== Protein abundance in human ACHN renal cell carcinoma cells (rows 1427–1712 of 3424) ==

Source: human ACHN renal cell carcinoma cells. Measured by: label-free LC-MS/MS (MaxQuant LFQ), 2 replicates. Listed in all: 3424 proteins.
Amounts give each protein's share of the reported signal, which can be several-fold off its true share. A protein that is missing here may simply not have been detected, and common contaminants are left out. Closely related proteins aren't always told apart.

gene	accession	description	amount (ppm)
TMEM263	Q8WUH6	Transmembrane protein 263	53
EDF1	O60869	Endothelial differentiation-related factor 1	53
TBRG4	Q969Z0	FAST kinase domain-containing protein 4	53
AAMP	Q13685	Angio-associated migratory cell protein	53
SRRM1	Q8IYB3	Serine/arginine repetitive matrix protein 1	53
AKR7A2/AKR7L/AKR7A3	O43488	Aflatoxin B1 aldehyde reductase member 2	53
UCK2/UCK1	Q9BZX2	Uridine-cytidine kinase 2	53
CSTF1	Q05048	Cleavage stimulation factor subunit 1	53
PRPF6	O94906	Pre-mRNA-processing factor 6	52
TICAM2/TMED7	Q86XR7	TIR domain-containing adapter molecule 2	52
PPM1B	O75688	Protein phosphatase 1B	52
LSM2	Q9Y333	U6 snRNA-associated Sm-like protein LSm2	52
EIF2B1	Q14232	Translation initiation factor eIF2B subunit alpha	52
UBAP2	Q5T6F2	Ubiquitin-associated protein 2	52
PYCR1	P32322	Pyrroline-5-carboxylate reductase 1, mitochondrial	52
PIN1/PIN1P1	Q13526	Peptidyl-prolyl cis-trans isomerase NIMA-interacting 1	52
WDR5	P61964	WD repeat-containing protein 5	52
UXS1	Q8NBZ7	UDP-glucuronic acid decarboxylase 1	52
UBA3	Q8TBC4	NEDD8-activating enzyme E1 catalytic subunit	52
FKBP9/FKBP9P1	O95302	Peptidyl-prolyl cis-trans isomerase FKBP9	52
NUP153	P49790	Nuclear pore complex protein Nup153	52
ABLIM1	O14639	Actin-binding LIM protein 1	52
ARFIP1	P53367	Arfaptin-1	52
PTPN1	P18031	Tyrosine-protein phosphatase non-receptor type 1	52
MEMO1	Q9Y316	Protein MEMO1	52
STK24	Q9Y6E0	Serine/threonine-protein kinase 24	52
ERLIN2	O94905	Erlin-2	51
SF3B4	Q15427	Splicing factor 3B subunit 4	51
MYH14	Q7Z406	Myosin-14	51
UBE2C	O00762	Ubiquitin-conjugating enzyme E2 C	51
BMS1	Q14692	Ribosome biogenesis protein BMS1 homolog	51
ERC1/ERC2	Q8IUD2	ELKS/Rab6-interacting/CAST family member 1	51
FAM136A	Q96C01	Protein FAM136A	51
DNAJB1	P25685	DnaJ homolog subfamily B member 1	51
SMNDC1	O75940	Survival of motor neuron-related-splicing factor 30	51
ATP6V1E1/ATP6V1E2	P36543	V-type proton ATPase subunit E 1	51
PPP5C	P53041	Serine/threonine-protein phosphatase 5	51
HM13	Q8TCT9	Signal peptide peptidase	51
WDFY1	Q8IWB7	WD repeat and FYVE domain-containing protein 1	51
HEXB	P07686	Beta-hexosaminidase subunit beta	51
GATAD2A	Q86YP4	Transcriptional repressor p66-alpha	51
DPYSL3/DPYS	Q14195	Dihydropyrimidinase-related protein 3	51
UNC45A	Q9H3U1	Protein unc-45 homolog A	51
SLC7A5/SLC7A7	Q01650	Large neutral amino acids transporter small subunit 1	50
GCSH	P23434	Glycine cleavage system H protein, mitochondrial	50
TAGLN	Q01995	Transgelin	50
CNP	P09543	2',3'-cyclic-nucleotide 3'-phosphodiesterase	50
POFUT1	Q9H488	GDP-fucose protein O-fucosyltransferase 1	50
TXNDC9	O14530	Thioredoxin domain-containing protein 9	50
PNPO	Q9NVS9	Pyridoxine-5'-phosphate oxidase	50
CIRBP	Q14011	Cold-inducible RNA-binding protein	50
ABI1	Q8IZP0	Abl interactor 1	50
NDUFB10	O96000	NADH dehydrogenase [ubiquinone] 1 beta subcomplex subunit 10	49
IDH3B	O43837	Isocitrate dehydrogenase [NAD] subunit beta, mitochondrial	49
PYM1	Q9BRP8	Partner of Y14 and mago	49
POLDIP2	Q9Y2S7	Polymerase delta-interacting protein 2	49
BUD31	P41223	Protein BUD31 homolog	49
FLOT1	O75955	Flotillin-1	49
TBC1D15	Q8TC07	TBC1 domain family member 15	49
RPA2	P15927	Replication protein A 32 kDa subunit	49
PPFIBP1	Q86W92	Liprin-beta-1	49
PAIP1	Q9H074	Polyadenylate-binding protein-interacting protein 1	49
HP1BP3	Q5SSJ5	Heterochromatin protein 1-binding protein 3	49
PGRMC2	O15173	Membrane-associated progesterone receptor component 2	49
ENO3	P13929	Beta-enolase	49
STUB1	Q9UNE7	E3 ubiquitin-protein ligase CHIP	49
PMPCB	O75439	Mitochondrial-processing peptidase subunit beta	49
ATXN2	Q99700	Ataxin-2	49
ATP5MG	O75964	ATP synthase F(0) complex subunit g, mitochondrial	49
SKIC8	Q9GZS3	Superkiller complex protein 8	48
SRPK1	Q96SB4	SRSF protein kinase 1	48
COLGALT1	Q8NBJ5	Procollagen galactosyltransferase 1	48
PPP1R14B	Q96C90	Protein phosphatase 1 regulatory subunit 14B	48
IDH3A	P50213	Isocitrate dehydrogenase [NAD] subunit alpha, mitochondrial	48
CRIM1	Q9NZV1	Cysteine-rich motor neuron 1 protein	48
MCTS1	Q9ULC4	Malignant T-cell-amplified sequence 1	48
DIS3	Q9Y2L1	Exosome complex exonuclease RRP44	48
AHCYL1/AHCYL2	O43865	S-adenosylhomocysteine hydrolase-like protein 1	48
FASTKD2	Q9NYY8	FAST kinase domain-containing protein 2, mitochondrial	48
FAM98A	Q8NCA5	Protein FAM98A	48
SH3GL1/SH3GL2	Q99961	Endophilin-A2	48
POGLUT2	Q6UW63	Protein O-glucosyltransferase 2	47
SOAT1	P35610	Sterol O-acyltransferase 1	47
RRP1	P56182	Ribosomal RNA processing protein 1 homolog A	47
SSR4	P51571	Translocon-associated protein subunit delta	47
CPOX	P36551	Oxygen-dependent coproporphyrinogen-III oxidase, mitochondrial	47
WDR75	Q8IWA0	WD repeat-containing protein 75	47
RIC8A/RIC8B	Q9NPQ8	Chaperone Ric-8A	47
PCNP	Q8WW12	PEST proteolytic signal-containing nuclear protein	47
PRDX2	P32119	Peroxiredoxin-2	47
RAB18	Q9NP72	Ras-related protein Rab-18	47
VAPB	O95292	Vesicle-associated membrane protein-associated protein B/C	47
LBR	Q14739	Delta(14)-sterol reductase LBR	47
PTBP3	O95758	Polypyrimidine tract-binding protein 3	47
LUC7L3	O95232	Luc7-like protein 3	47
XPO5	Q9HAV4	Exportin-5	47
BYSL	Q13895	Bystin	46
ATP2B1/ATP2B3	P20020	Plasma membrane calcium-transporting ATPase 1	46
SMARCC1	Q92922	SWI/SNF complex subunit SMARCC1	46
PTER	Q96BW5	N-acetyltaurine hydrolase	46
ATP6V1C1	P21283	V-type proton ATPase subunit C 1	46
MEX3D	Q86XN8	RNA-binding protein MEX3D	46
AP3B1/AP3B2	O00203	AP-3 complex subunit beta-1	46
RRAD/REM1/REM2	P55042	GTP-binding protein RAD	46
ATP6V1G1/ATP6V1G2	O75348	V-type proton ATPase subunit G 1	46
NUP133	Q8WUM0	Nuclear pore complex protein Nup133	46
IMPDH1	P20839	Inosine-5'-monophosphate dehydrogenase 1	46
VPS4B	O75351	Vacuolar protein sorting-associated protein 4B	46
EEF1E1	O43324	Eukaryotic translation elongation factor 1 epsilon-1	46
CRKL	P46109	Crk-like protein	46
LARP4	Q71RC2	La-related protein 4	46
GALNT2	Q10471	Polypeptide N-acetylgalactosaminyltransferase 2	46
AP1M1	Q9BXS5	AP-1 complex subunit mu-1	46
TNS3/TNS1	Q68CZ2	Tensin-3	46
BTF3L4	Q96K17	Transcription factor BTF3 homolog 4	46
CCN2	P29279	CCN family member 2	46
WDR36	Q8NI36	WD repeat-containing protein 36	45
TP53I3	Q53FA7	Quinone oxidoreductase PIG3	45
TBCB	Q99426	Tubulin-folding cofactor B	45
NDUFA4	O00483	Cytochrome c oxidase subunit NDUFA4	45
GAR1	Q9NY12	H/ACA ribonucleoprotein complex subunit 1	45
APP	P05067	Amyloid-beta precursor protein	45
CUL2	Q13617	Cullin-2	45
DNAJC2	Q99543	DnaJ homolog subfamily C member 2	45
PPP1CC	P36873	Serine/threonine-protein phosphatase PP1-gamma catalytic subunit	45
UFC1	Q9Y3C8	Ubiquitin-fold modifier-conjugating enzyme 1	45
ATL3	Q6DD88	Atlastin-3	45
SON	P18583	Protein SON	45
FAH	P16930	Fumarylacetoacetase	45
P4HA2	O15460	Prolyl 4-hydroxylase subunit alpha-2	45
RBX1	P62877	E3 ubiquitin-protein ligase RBX1	45
KIF11	P52732	Kinesin-like protein KIF11	45
TUBG1/TUBG2	P23258	Tubulin gamma-1 chain	44
LAMTOR5	O43504	Ragulator complex protein LAMTOR5	44
PSIP1	O75475	PC4 and SFRS1-interacting protein	44
HPCAL1/HPCA	P37235	Hippocalcin-like protein 1	44
ACY1	Q03154	Aminoacylase-1	44
PDCD10	Q9BUL8	Programmed cell death protein 10	44
PUM3	Q15397	Pumilio homolog 3	44
CDK6	Q00534	Cyclin-dependent kinase 6	44
IFI16	Q16666	Gamma-interferon-inducible protein 16	44
PLAA	Q9Y263	Phospholipase A-2-activating protein	44
CLNS1A	P54105	Methylosome subunit pICln	44
VBP1	P61758	Prefoldin subunit 3	44
STT3A	P46977	Dolichyl-diphosphooligosaccharide--protein glycosyltransferase subunit STT3A	43
RBPMS	Q93062	RNA-binding protein with multiple splicing	43
RFC5	P40937	Replication factor C subunit 5	43
NOL6	Q9H6R4	Nucleolar protein 6	43
HSBP1	O75506	Heat shock factor-binding protein 1	43
PPP6R3	Q5H9R7	Serine/threonine-protein phosphatase 6 regulatory subunit 3	43
ADPRS	Q9NX46	ADP-ribosylhydrolase ARH3	43
RO60	P10155	RNA-binding protein RO60	43
APOBEC3B/APOBEC3A	Q9UH17	DNA dC->dU-editing enzyme APOBEC-3B	43
STX7	O15400	Syntaxin-7	43
MPST	P25325	3-mercaptopyruvate sulfurtransferase	43
NTPCR	Q9BSD7	Cancer-related nucleoside-triphosphatase	43
CDH2/CDH4	P19022	Cadherin-2	43
NUP214	P35658	Nuclear pore complex protein Nup214	43
REXO2	Q9Y3B8	Oligoribonuclease, mitochondrial	43
UBLCP1	Q8WVY7	Ubiquitin-like domain-containing CTD phosphatase 1	43
ECI1	P42126	Enoyl-CoA delta isomerase 1, mitochondrial	43
ALDH1B1	P30837	Aldehyde dehydrogenase X, mitochondrial	43
GALK1	P51570	Galactokinase	43
RALA	P11233	Ras-related protein Ral-A	43
PPP1R7	Q15435	Protein phosphatase 1 regulatory subunit 7	43
VTA1	Q9NP79	Vacuolar protein sorting-associated protein VTA1 homolog	42
HINT2	Q9BX68	Adenosine 5'-monophosphoramidase HINT2	42
PTRH2	Q9Y3E5	Peptidyl-tRNA hydrolase 2, mitochondrial	42
GSN/DNAI7	P06396	Gelsolin	42
INF2	Q27J81	Inverted formin-2	42
LSM8	O95777	U6 snRNA-associated Sm-like protein LSm8	42
FTH1	P02794	Ferritin heavy chain	42
EMD	P50402	Emerin	42
ARPC5L	Q9BPX5	Actin-related protein 2/3 complex subunit 5-like protein	42
FERMT2	Q96AC1	Fermitin family homolog 2	42
IFIT3	O14879	Interferon-induced protein with tetratricopeptide repeats 3	42
MRPL15	Q9P015	Large ribosomal subunit protein uL15m	42
GFM1	Q96RP9	Elongation factor G, mitochondrial	42
HSD17B12	Q53GQ0	Very-long-chain 3-oxoacyl-CoA reductase	42
DFFA	O00273	DNA fragmentation factor subunit alpha	42
RACGAP1	Q9H0H5	Rac GTPase-activating protein 1	42
HEXA	P06865	Beta-hexosaminidase subunit alpha	42
DCAF1	Q9Y4B6	DDB1- and CUL4-associated factor 1	42
CZIB	Q9NWV4	CXXC motif containing zinc binding protein	42
LSM14A	Q8ND56	Protein LSM14 homolog A	42
SEC61A1/SEC61A2	P61619	Protein transport protein Sec61 subunit alpha isoform 1	42
OCC1	Q8TAD7	Overexpressed in colon carcinoma 1 protein	42
DHX30	Q7L2E3	ATP-dependent RNA helicase DHX30	42
NDUFS3	O75489	NADH dehydrogenase [ubiquinone] iron-sulfur protein 3, mitochondrial	41
FARP1	Q9Y4F1	FERM, ARHGEF and pleckstrin domain-containing protein 1	41
APBB1IP	Q7Z5R6	Amyloid beta A4 precursor protein-binding family B member 1-interacting protein	41
ECI2	O75521	Enoyl-CoA delta isomerase 2	41
CPSF3	Q9UKF6	Cleavage and polyadenylation specificity factor subunit 3	41
MEAK7	Q6P9B6	MTOR-associated protein MEAK7	41
LSM4	Q9Y4Z0	U6 snRNA-associated Sm-like protein LSm4	41
VPS16	Q9H269	Vacuolar protein sorting-associated protein 16 homolog	41
TP53BP1	Q12888	TP53-binding protein 1	41
GDF15	Q99988	Growth/differentiation factor 15	41
NHLRC2	Q8NBF2	NHL repeat-containing protein 2	41
PKP2	Q99959	Plakophilin-2	40
CORO7/PAM16	P57737	Coronin-7	40
GIPC1/GIPC3	O14908	PDZ domain-containing protein GIPC1	40
ADD1	P35611	Alpha-adducin	40
RAB11FIP5	Q9BXF6	Rab11 family-interacting protein 5	40
NLE1	Q9NVX2	Notchless protein homolog 1	40
STAMBP	O95630	STAM-binding protein	40
FAM98B	Q52LJ0	Protein FAM98B	40
POLR1C	O15160	DNA-directed RNA polymerases I and III subunit RPAC1	40
DPF2/DPF1/DPF3/…	Q92785	Zinc finger protein ubi-d4	40
PYCARD	Q9ULZ3	Apoptosis-associated speck-like protein containing a CARD	40
WASL	O00401	Actin nucleation-promoting factor WASL	40
CAB39	Q9Y376	Calcium-binding protein 39	40
ITPA	Q9BY32	Inosine triphosphate pyrophosphatase	40
SP100/SP140L	P23497	Nuclear autoantigen Sp-100	40
RASAL2/DAB2IP	Q9UJF2	Ras GTPase-activating protein nGAP	39
MYO6	Q9UM54	Unconventional myosin-VI	39
FKBP5	Q13451	Peptidyl-prolyl cis-trans isomerase FKBP5	39
USP9X/USP9Y	Q93008	Ubiquitin carboxyl-terminal hydrolase 9X	39
LRPAP1	P30533	Alpha-2-macroglobulin receptor-associated protein	39
NMD3	Q96D46	60S ribosomal export protein NMD3	39
TBCE	Q15813	Tubulin-specific chaperone E	39
NCAPG	Q9BPX3	Condensin complex subunit 3	39
GFUS	Q13630	GDP-L-fucose synthase	39
TECR	Q9NZ01	Very-long-chain enoyl-CoA reductase	39
FLOT2	Q14254	Flotillin-2	39
NDRG1	Q92597	Protein NDRG1	39
PSMB9	P28065	Proteasome subunit beta type-9	39
SYNGR2	O43760	Synaptogyrin-2	39
IGF2BP1/STXBP2/CDSN	Q9NZI8	Insulin-like growth factor 2 mRNA-binding protein 1	39
RPS27L	Q71UM5	Ribosomal protein eS27-like	39
ACOT9	Q9Y305	Acyl-coenzyme A thioesterase 9, mitochondrial	39
NAGK	Q9UJ70	N-acetyl-D-glucosamine kinase	39
COX17	Q14061	Cytochrome c oxidase copper chaperone	39
PYCR3	Q53H96	Pyrroline-5-carboxylate reductase 3	39
CASP8	Q14790	Caspase-8	39
RAB10	P61026	Ras-related protein Rab-10	39
AP1B1	Q10567	AP-1 complex subunit beta-1	39
GRWD1	Q9BQ67	Glutamate-rich WD repeat-containing protein 1	39
CAMK2D	Q13557	Calcium/calmodulin-dependent protein kinase type II subunit delta	39
HK2/HK3	P52789	Hexokinase-2	38
PPIE	Q9UNP9	Peptidyl-prolyl cis-trans isomerase E	38
USP39	Q53GS9	Ubiquitin carboxyl-terminal hydrolase 39	38
H1-0	P07305	Histone H1.0	38
PIP4K2C	Q8TBX8	Phosphatidylinositol 5-phosphate 4-kinase type-2 gamma	38
PQBP1	O60828	Polyglutamine-binding protein 1	38
PRKCI	P41743	Protein kinase C iota type	38
MRPS7	Q9Y2R9	Small ribosomal subunit protein uS7m	38
PTK7	Q13308	Inactive tyrosine-protein kinase 7	38
TACO1	Q9BSH4	Translational activator of cytochrome c oxidase 1	38
NUCB1	Q02818	Nucleobindin-1	38
HGS	O14964	Hepatocyte growth factor-regulated tyrosine kinase substrate	38
CTSA	P10619	Lysosomal protective protein	38
HIBADH	P31937	3-hydroxyisobutyrate dehydrogenase, mitochondrial	38
SNX1	Q13596	Sorting nexin-1	38
ARHGEF1	Q92888	Rho guanine nucleotide exchange factor 1	38
NEXN	Q0ZGT2	Nexilin	38
PRPF31	Q8WWY3	U4/U6 small nuclear ribonucleoprotein Prp31	37
OSBPL8/OSBPL5	Q9BZF1	Oxysterol-binding protein-related protein 8	37
PDLIM5	Q96HC4	PDZ and LIM domain protein 5	37
PLAU	P00749	Urokinase-type plasminogen activator	37
PPID	Q08752	Peptidyl-prolyl cis-trans isomerase D	37
SRPRB	Q9Y5M8	Signal recognition particle receptor subunit beta	37
NTMT1	Q9BV86	N-terminal Xaa-Pro-Lys N-methyltransferase 1	37
SDHB	P21912	Succinate dehydrogenase [ubiquinone] iron-sulfur subunit, mitochondrial	37
PRKRA	O75569	Interferon-inducible double-stranded RNA-dependent protein kinase activator A	37
SHC1/SHC2	P29353	SHC-transforming protein 1	37
BID	P55957	BH3-interacting domain death agonist	37
PLOD3	O60568	Multifunctional procollagen lysine hydroxylase and glycosyltransferase LH3	37
PTGES2	Q9H7Z7	Prostaglandin E synthase 2	37
LETM1	O95202	Mitochondrial proton/calcium exchanger protein	37
AP3M1/AP3M2	Q9Y2T2	AP-3 complex subunit mu-1	37
MESD	Q14696	LRP chaperone MESD	37
SEPHS1	P49903	Selenide, water dikinase 1	37
RAVER1	Q8IY67	Ribonucleoprotein PTB-binding 1	37
PDLIM2	Q96JY6	PDZ and LIM domain protein 2	37
SFXN3	Q9BWM7	Sideroflexin-3	37
SNAP23	O00161	Synaptosomal-associated protein 23	37
UQCRFS1/UQCRFS1P1	P47985	Cytochrome b-c1 complex subunit Rieske, mitochondrial	37
PELP1	Q8IZL8	Proline-, glutamic acid- and leucine-rich protein 1	37
GMFB	P60983	Glia maturation factor beta	36
TIMM9	Q9Y5J7	Mitochondrial import inner membrane translocase subunit Tim9	36
LAMTOR1	Q6IAA8	Ragulator complex protein LAMTOR1	36
UTP14A/UTP14C	Q9BVJ6	U3 small nucleolar RNA-associated protein 14 homolog A	36
IK	Q13123	Protein Red	36
TOR1AIP1	Q5JTV8	Torsin-1A-interacting protein 1	36
DECR1	Q16698	2,4-dienoyl-CoA reductase [(3E)-enoyl-CoA-producing], mitochondrial	36